Rmet_2547 (2OG-FeII_Oxy_3 domain-containing protein), Cupriavidus metallidurans [Q1LKA2]

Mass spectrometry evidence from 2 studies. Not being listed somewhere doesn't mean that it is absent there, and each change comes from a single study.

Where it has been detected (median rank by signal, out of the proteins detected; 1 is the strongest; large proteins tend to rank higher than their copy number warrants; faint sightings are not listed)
- cultured cells	no. 430 of 1900 (2 studies, 100 to 750)

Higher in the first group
- copper (24 h) vs untreated, in Cupriavidus metallidurans CH34 cells in mineral water: 2.4-fold (n=3)
- copper (5 days) vs untreated, in Cupriavidus metallidurans CH34 cells in mineral water: 2.6-fold (n=3)
- copper ions (2 days) vs untreated, in Cupriavidus metallidurans CH34 cells in mineral water: 3.9-fold (n=3)
- copper ions (3 days) vs untreated, in Cupriavidus metallidurans CH34 cells in mineral water: 5.6-fold (n=3)
- copper ions (4 days) vs untreated, in Cupriavidus metallidurans CH34 cells in mineral water: 6.2-fold (n=3)